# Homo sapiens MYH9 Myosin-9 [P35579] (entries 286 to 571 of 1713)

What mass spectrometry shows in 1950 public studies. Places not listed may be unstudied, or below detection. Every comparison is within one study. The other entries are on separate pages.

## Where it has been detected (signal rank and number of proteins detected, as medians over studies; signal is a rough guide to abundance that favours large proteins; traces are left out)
- LX-2 cells: no. 24 of 7300 (2 studies, 15 to 32)
- MDA-MB-231 cells: no. 18 of 4100 (40 studies, middle half 6 to 50)
- OCI cells: no. 15 of 2900 (1 study)
- skin-derived mast cells: no. 18 of 4100 (1 study)
- SW620 cells: no. 20 of 5000 (6 studies, 6 to 220)
- adrenal medulla: no. 14 of 2400 (1 study)
- peripheral blood mononuclear cells: no. 22 of 5900 (5 studies, 2 to 56)
- PLB-985 cells: no. 22 of 5900 (1 study)
- testis: no. 18 of 3900 (2 studies, 17 to 19)
- A549 cells: no. 23 of 6200 (33 studies, middle half 12 to 140)
- epithelium overlying fibroblastic foci: no. 15 of 2500 (1 study)
- HEL92.1.7 cells: no. 23 of 5800 (1 study)
- A549 cells (Homo sapiens with Influenza B virus): no. 22 of 5300 (1 study)
- NCI-H838 cells: no. 17 of 3100 (1 study)
- liver microtissues: no. 11 of 1300 (1 study)
- Ishikawa cells: no. 22 of 5400 (2 studies, 2 to 43)
- SET-2 cells: no. 24 of 5900 (1 study)
- bronchial epithelial cells: no. 19 of 3700 (3 studies, 3 to 25)
- triple-negative breast cancer cells: no. 15 of 2300 (1 study)
- AsPC-1 cells: no. 20 of 4000 (3 studies, 16 to 27)
- bone marrow leukemic blasts: no. 15 of 2200 (1 study)
- Calu-3 cells (Homo sapiens with Severe acute respiratory syndrome coronavirus 2): no. 28 of 7400 (4 studies, 3 to 57)
- macrophages: no. 20 of 3600 (2 studies, 5 to 35)
- 786-O cells: no. 11 of 1100 (2 studies, 8 to 14)
- SQ20B cells: no. 19 of 3200 (1 study)
- ileal surface epithelium: no. 11 of 1100 (1 study)
- UT-7 cells: no. 26 of 5900 (1 study)
- chorionic villi: no. 12 of 1100 (2 studies, 3 to 20)
- U-87 MG cells: no. 24 of 5200 (4 studies, 6 to 33)
- SK-MEL-28 cells: no. 28 of 7000 (2 studies, 17 to 40)
- PL45 cells: no. 17 of 2500 (1 study)
- skin fibroblasts: no. 22 of 4100 (9 studies, middle half 8 to 30)
- A549 cells (Homo sapiens with Severe acute respiratory syndrome coronavirus 2): no. 22 of 4100 (4 studies, 3 to 120)
- iPS cells: no. 20 of 3400 (5 studies, 13 to 180)
- blood outgrowth endothelial cells: no. 32 of 8300 (1 study)
- keratinocytes: no. 22 of 4100 (6 studies, 3 to 63)
- proximal colon: no. 14 of 1600 (1 study)
- H226 cells: no. 20 of 3100 (1 study)
- U-937 cells: no. 25 of 4900 (7 studies, 3 to 54)
- intermediate monocytes: no. 23 of 4100 (1 study)
- PC-3 cells: no. 26 of 5200 (11 studies, middle half 13 to 110)
- H4 cells: no. 26 of 5100 (1 study)
- HMEC-1 cells: no. 21 of 3300 (1 study)
- A673 cells: no. 28 of 5900 (2 studies, 14 to 42)
- TT cells: no. 33 of 8100 (1 study)
- H1792 cells: no. 20 of 2900 (1 study)
- HCC827 cells: no. 25 of 4500 (2 studies, 8 to 42)
- dermis: no. 18 of 2300 (3 studies, 14 to 110)
- H441 cells: no. 33 of 7600 (3 studies, 23 to 56)
- HCT116 cells: no. 28 of 5400 (31 studies, middle half 16 to 100)
- OECM-1 cells: no. 31 of 6700 (1 study)
- HFF-1 cells: no. 26 of 4700 (4 studies, 5 to 150)
- Patu-T cells: no. 20 of 2800 (1 study)
- LS1034 cells: no. 34 of 7900 (1 study)
- RD cells (Homo sapiens with Enterovirus A71): no. 20 of 2600 (1 study)
- LN-229 cells: no. 18 of 2000 (2 studies, 4 to 31)
- A549 cells (Homo sapiens with Influenza A virus): no. 34 of 7100 (4 studies, 16 to 68)
- colon mucosa: no. 24 of 3700 (4 studies, 12 to 73)
- THP-1 cells: no. 28 of 4600 (18 studies, middle half 12 to 190)
- aortic endothelial cells: no. 32 of 6100 (2 studies, 4 to 60)
- thoracic aorta: no. 34 of 6800 (1 study)
- infrarenal aorta: no. 20 of 2300 (1 study)
- occipital artery: no. 27 of 4200 (1 study)
- SIG-M5 cells: no. 32 of 5800 (1 study)
- HCC38 cells: no. 13 of 960 (1 study)
- Huh7 cells (Homo sapiens with SARS coronavirus): no. 34 of 6500 (1 study)
- cardiac fibroblasts: no. 24 of 3200 (2 studies, 4 to 44)
- RCC4 cells: no. 34 of 6300 (1 study)
- gastric cancer cell lines: no. 37 of 7500 (1 study)
- Huh7 cells (Homo sapiens with Severe acute respiratory syndrome coronavirus 2): no. 33 of 5900 (2 studies, 4 to 62)
- epithelial cells: no. 23 of 2900 (1 study)
- dermal fibroblasts: no. 32 of 5300 (10 studies, middle half 10 to 47)
- alveolar type 2 epithelial cells: no. 22 of 2600 (1 study)
- lung: no. 24 of 3100 (11 studies, middle half 12 to 55)
- lung endothelial cells: no. 40 of 8500 (1 study)
- COR-L24 cells: no. 40 of 8500 (1 study)
- glioblastoma stem cells: no. 24 of 2900 (2 studies, 14 to 33)
- RMG-1 cells: no. 22 of 2500 (1 study)
- coronary artery: no. 13 of 880 (1 study)
- honeycomb cyst airway: no. 26 of 3500 (1 study)
- uterosacral ligament: no. 13 of 870 (1 study)
- endometrial stromal cells: no. 16 of 1300 (1 study)
- breast tumor: no. 28 of 3700 (8 studies, middle half 13 to 81)
- alveoli: no. 17 of 1400 (1 study)
- distal colon: no. 18 of 1600 (1 study)
- BeWo b30 cells: no. 29 of 4000 (1 study)
- bone marrow mesenchymal progenitor cells: no. 27 of 3500 (1 study)
- HEK293T cells (Homo sapiens with Human immunodeficiency virus 1): no. 13 of 800 (1 study)
- Capan-2 cells: no. 28 of 3700 (2 studies, 23 to 33)
- Calu-3 cells: no. 40 of 7400 (2 studies, 32 to 48)
- SW48 cells: no. 27 of 3400 (1 study)
- hCMEC/D3 cells: no. 34 of 5500 (2 studies, 7 to 62)
- uterine fluid: no. 23 of 2400 (1 study)
- liver endothelial cells: no. 43 of 8400 (1 study)
- endothelial colony forming cells: no. 43 of 8300 (1 study)
- pancreatic ductal adenocarcinoma cells: no. 18 of 1400 (1 study)
- LNCaP AI cells: no. 39 of 6700 (1 study)
- BEAS-2B cells: no. 24 of 2500 (3 studies, 6 to 120)
- cardiac endothelial cells: no. 44 of 8400 (1 study)
- olfactory neuroepithelial cells: no. 26 of 2900 (1 study)
- MKN45 cells: no. 24 of 2400 (1 study)
- breast: no. 25 of 2600 (5 studies, 8 to 170)
- SK-HEP-1 cells: no. 30 of 3600 (1 study)
- H9 embryonic stem cells: no. 34 of 4600 (1 study)
- Mono-Mac-6 cells: no. 39 of 6000 (1 study)
- thrombus: no. 22 of 1800 (2 studies, 10 to 33)
- KM12 cells: no. 38 of 5500 (2 studies, 2 to 74)
- HSMM-C3 cells: no. 33 of 4100 (1 study)
- iPSC-derived neural cells: no. 48 of 8300 (1 study)
- myotubes: no. 27 of 2500 (3 studies, 13 to 61)
- Ewing sarcoma cells: no. 46 of 7300 (1 study)
- OE33 cells: no. 36 of 4600 (2 studies, 16 to 57)
- brown adipocytes: no. 30 of 3100 (1 study)
- glomeruli: no. 14 of 610 (4 studies, 4 to 25)
- HBLAK cells: no. 27 of 2400 (1 study)
- mammary gland: no. 17 of 950 (1 study)
- PANC-1 and stellate cell co-culture: no. 26 of 2200 (1 study)
- RPMI-8226 cells: no. 39 of 4900 (3 studies, 3 to 270)
- MD55A3 cells: no. 49 of 7700 (1 study)
- terminal ileum: no. 22 of 1500 (1 study)
- pancreatic stellate cells: no. 29 of 2600 (2 studies, 12 to 46)
- breast lobules: no. 17 of 900 (1 study)
- HaCaT cells: no. 26 of 2200 (10 studies, middle half 17 to 92)
- blood neutrophils: no. 34 of 3500 (10 studies, middle half 14 to 54)
- NUGC cells: no. 27 of 2200 (1 study)
- colorectal cancer organoids: no. 39 of 4600 (4 studies, 7 to 54)
- T24 cells: no. 38 of 4400 (4 studies, 3 to 230)
- premotor cortex: no. 35 of 3700 (1 study)
- AML blasts: no. 44 of 5800 (2 studies, 11 to 77)
- A549-ACE2 cells: no. 44 of 5700 (3 studies, 13 to 200)
- temporal artery: no. 38 of 4200 (1 study)
- DLD-1 cells: no. 38 of 4200 (8 studies, middle half 33 to 190)
- PSN1 cells: no. 56 of 8900 (1 study)
- MKN cells: no. 28 of 2200 (1 study)
- monocyte-derived mature dendritic cells (Homo sapiens with Human alphaherpesvirus 2): no. 37 of 3900 (1 study)
- monocytes (Homo sapiens with Zika virus): no. 32 of 2800 (1 study)
- appendix: no. 27 of 2000 (1 study)
- synovial fibroblasts: no. 28 of 2200 (3 studies, 10 to 59)
- monocyte-derived mature dendritic cells (Homo sapiens with Human alphaherpesvirus 1): no. 38 of 3900 (1 study)
- MM6 cells: no. 47 of 5900 (1 study)
- H292 cells: no. 25 of 1700 (1 study)
- BT-20 cells: no. 48 of 6000 (2 studies, 2 to 93)
- C1R cells: no. 29 of 2200 (1 study)
- transplanted colon organoids: no. 42 of 4700 (1 study)
- granulosa cells: no. 39 of 4000 (4 studies, 6 to 96)
- CHP-212 cells: no. 27 of 1900 (1 study)
- kidney endothelial cells: no. 57 of 8500 (1 study)
- H1975 cells: no. 34 of 3000 (1 study)
- monocytes: no. 34 of 2900 (4 studies, 7 to 81)
- A549-ACE2 cells (Homo sapiens with Severe acute respiratory syndrome coronavirus 2): no. 47 of 5700 (3 studies, 6 to 200)
- dermal microvascular endothelial cells: no. 52 of 6700 (2 studies, 3 to 100)
- white blood cells: no. 29 of 2100 (2 studies, 20 to 38)
- AC16 cells: no. 51 of 6500 (2 studies, 40 to 62)
- fibroblastic foci: no. 28 of 2000 (2 studies, 12 to 45)
- T-ALL cells: no. 44 of 4800 (2 studies, 20 to 69)
- gastric tumor tissue immune cells: no. 26 of 1600 (1 study)
- PANC-1 cells: no. 47 of 5300 (9 studies, middle half 36 to 140)
- NCI-H1975 cells: no. 48 of 5500 (2 studies, 4 to 92)
- VCaP cells: no. 55 of 7100 (1 study)
- umbilical vein endothelial cells: no. 42 of 4100 (6 studies, 3 to 66)
- LNCaP cells: no. 46 of 5000 (8 studies, middle half 14 to 200)
- KYSE-270 cells: no. 60 of 8300 (1 study)
- brain endothelial cells: no. 61 of 8500 (1 study)
- Caki-2 cells: no. 20 of 910 (1 study)
- mature monocyte-derived dendritic cells (Homo sapiens with human herpesvirus 1): no. 41 of 3800 (1 study)
- HPAF-II cells: no. 35 of 2700 (3 studies, 14 to 82)
- monocyte-derived mature dendritic cells: no. 42 of 3900 (1 study)
- iPSC-derived neuronal cells: no. 59 of 7600 (1 study)
- skeletal muscle myotubes: no. 40 of 3400 (2 studies, 4 to 75)
- glioblastoma tumor: no. 38 of 3100 (1 study)
- mature monocyte-derived dendritic cells (Homo sapiens with human herpesvirus 2): no. 42 of 3800 (1 study)
- H1688 cells: no. 32 of 2200 (1 study)
- LM3 cells: no. 50 of 5300 (1 study)
- CD8+ CAR-T cells: no. 55 of 6400 (1 study)
- colon organoids: no. 40 of 3300 (3 studies, 3 to 43)
- ChiPS4 cells: no. 43 of 3900 (1 study)
- mural thrombus: no. 29 of 1700 (1 study)
- MKL-1 cells (Homo sapiens with Merkel cell polyomavirus): no. 44 of 3900 (1 study)
- liver metastasis: no. 59 of 7000 (1 study)
- colon goblet cells: no. 58 of 6800 (1 study)
- N/TERT-1 keratinocytes: no. 59 of 6900 (1 study)
- SeAx cells: no. 42 of 3500 (1 study)
- mature monocyte-derived dendritic cells: no. 44 of 3800 (1 study)
- umbilical artery: no. 16 of 500 (1 study)
- neuroepithelial stem cells: no. 41 of 3200 (1 study)
- esophagus: no. 38 of 2800 (6 studies, 8 to 160)
- KURAMOCHI cells: no. 52 of 5100 (1 study)
- JHOC-5 cells: no. 61 of 6900 (2 studies, 45 to 77)
- SUIT-2 cells: no. 37 of 2500 (1 study)
- NUGC-4 cells: no. 36 of 2300 (1 study)
- epidermis: no. 28 of 1400 (6 studies, 11 to 120)
- intestinal organoid monolayers (Homo sapiens with microbial community): no. 61 of 6300 (1 study)
- oral squamous cell carcinoma: no. 52 of 4600 (1 study)
- RERF-LC-KJ cells: no. 44 of 3300 (1 study)
- PC-3 and PC-3M cells: no. 40 of 2600 (1 study)
- colon submucosa/wall: no. 43 of 3000 (1 study)
- MM.1S cells: no. 59 of 5600 (8 studies, middle half 7 to 100)
- mitral valve: no. 34 of 1900 (2 studies, 31 to 37)
- cervix: no. 17 of 460 (1 study)
- UMRC-2 cells: no. 39 of 2400 (1 study)
- T cells: no. 49 of 3700 (7 studies, 12 to 190)
- ocular surface: no. 32 of 1600 (1 study)
- colorectal tumor: no. 51 of 4000 (5 studies, 9 to 240)
- mammary xenograft tumor (Homo sapiens with Mus musculus): no. 73 of 8100 (1 study)
- testicular peritubular cells: no. 41 of 2600 (2 studies, 10 to 72)
- stem cell-derived cardiomyocyte aggregates: no. 51 of 4000 (1 study)
- 293T cells (Homo sapiens with Severe acute respiratory syndrome coronavirus 2): no. 71 of 7600 (1 study)
- nasal epithelium ALI culture (Homo sapiens with Severe acute respiratory syndrome coronavirus 2): no. 54 of 4300 (1 study)
- trophoblast stem cells: no. 60 of 5200 (2 studies, 5 to 110)
- glioblastoma cells: no. 58 of 5000 (6 studies, 2 to 260)
- pelvis: no. 62 of 5400 (1 study)
- patient-derived glioblastoma cells: no. 54 of 4100 (1 study)
- vertebra: no. 64 of 5700 (1 study)
- A375 cells: no. 64 of 5600 (16 studies, middle half 46 to 450)
- epidermal keratinocytes: no. 46 of 2900 (3 studies, 27 to 75)
- nasal epithelium ALI culture: no. 56 of 4300 (1 study)
- colon: no. 45 of 2700 (9 studies, middle half 33 to 110)
- HT-1080 cells: no. 61 of 5000 (5 studies, 4 to 160)
- SNU-387 cells: no. 68 of 6300 (2 studies, 45 to 92)
- adipose tissue mast cells: no. 47 of 3000 (1 study)
- visceral adipose tissue: no. 41 of 2300 (3 studies, 29 to 320)
- BT-474 cells: no. 66 of 5800 (4 studies, 12 to 160)
- kidney: no. 46 of 2700 (10 studies, middle half 22 to 50)
- iPSC-derived macrophages: no. 59 of 4500 (4 studies, 6 to 130)
- small airway: no. 45 of 2600 (1 study)
- 293T cells: no. 64 of 5400 (2 studies, 55 to 74)
- 2102Ep cells: no. 50 of 3200 (1 study)
- HL-60 cells: no. 60 of 4600 (6 studies, 7 to 240)
- HMC3 cells: no. 81 of 8100 (2 studies, 72 to 90)
- Jurkat cells: no. 68 of 5600 (19 studies, middle half 14 to 150)
- HEK293T cells (Homo sapiens with Human immunodeficiency virus 2): no. 26 of 820 (1 study)
- carotid atherosclerotic plaque: no. 50 of 3000 (2 studies, 18 to 83)
- oral squamous cell carcinoma tissue: no. 38 of 1700 (1 study)
- oocytes: no. 41 of 1900 (1 study)
- intervertebral disc (Homo sapiens with Mycobacterium tuberculosis): no. 35 of 1400 (1 study)
- induced pluripotent stem cells: no. 78 of 7000 (20 studies, middle half 32 to 260)
- skin mast cells: no. 51 of 2900 (1 study)
- vertebral bone: no. 18 of 360 (1 study)
- MIA PaCa-2 cells: no. 69 of 5100 (11 studies, middle half 28 to 320)
- RH36 cells: no. 63 of 4300 (1 study)
- THP-1 macrophages: no. 67 of 4800 (11 studies, middle half 12 to 200)
- circulating osteoprogenitor cells: no. 52 of 2900 (1 study)
- prostate tumor orthograft (Homo sapiens with Mus musculus): no. 53 of 3000 (1 study)
- bone marrow: no. 60 of 3800 (2 studies, 33 to 88)
- gastric tumor tissue: no. 38 of 1500 (1 study)
- intestinal organoids: no. 34 of 1200 (2 studies, 3 to 65)
- sural nerve: no. 30 of 920 (1 study)
- lymph node perfusate: no. 38 of 1500 (1 study)
- H4 neuroglioma cells: no. 59 of 3500 (1 study)
- SK-MEL-147 cells: no. 90 of 8000 (1 study)
- skull: no. 66 of 4200 (2 studies, 51 to 81)
- embryonic stem cells: no. 86 of 7100 (6 studies, 9 to 450)
- monocyte-derived macrophages: no. 60 of 3400 (11 studies, middle half 13 to 99)
- hepatocytes: no. 61 of 3500 (7 studies, 38 to 340)
- bone marrow reticulocytes: no. 43 of 1700 (1 study)
- kidney stone: no. 21 of 400 (1 study)
- skin tumor: no. 62 of 3500 (2 studies, 31 to 94)
- naive B cells: no. 61 of 3300 (2 studies, 7 to 120)
- LN-18 cells: no. 51 of 2300 (1 study)
- MelJuSo cells: no. 76 of 5000 (2 studies, 37 to 120)
- JeKo-1 cells: no. 81 of 5500 (1 study)
- skin organoid epidermis: no. 92 of 7100 (1 study)
- air-liquid interface bronchial epithelial cultures (Homo sapiens with Rhinovirus C): no. 48 of 1900 (1 study)
- SK-BR-3 cells: no. 82 of 5600 (3 studies, 15 to 120)
- 143B cells: no. 74 of 4500 (1 study)
- pancreatic cancer cells: no. 88 of 6300 (3 studies, 45 to 360)
- Caco-2 cells: no. 75 of 4500 (7 studies, 4 to 180)
- melanoma: no. 96 of 7300 (3 studies, 14 to 180)
- meninges: no. 60 of 2800 (2 studies, 39 to 80)
- neuroblastoma cells: no. 45 of 1600 (3 studies, 37 to 700)
- BLM cells: no. 100 of 7700 (1 study)
- SK-MEL-239 cells: no. 78 of 4700 (1 study)
- gastric tumor stroma: no. 45 of 1500 (1 study)
- head and neck squamous cell carcinoma tumor: no. 110 of 9200 (1 study)
- differentiated neural progenitor cells: no. 89 of 5900 (1 study)
- meningioma: no. 38 of 1100 (3 studies, 10 to 41)
- SCaBER cells: no. 86 of 5400 (1 study)
- iPSC-derived cardiomyocytes: no. 80 of 4600 (8 studies, middle half 56 to 260)
- SEM cells: no. 110 of 8100 (1 study)
- T47D cells: no. 78 of 4300 (8 studies, middle half 24 to 140)
- BT40 cells: no. 81 of 4600 (1 study)
- LS174T cells: no. 82 of 4700 (2 studies, 17 to 150)
- cardiac microtissue: no. 69 of 3300 (1 study)
- MSTO-211H spheroids: no. 23 of 360 (1 study)
- NB1 cells: no. 110 of 8300 (2 studies, 7 to 210)
- olfactory mucosa: no. 70 of 3300 (1 study)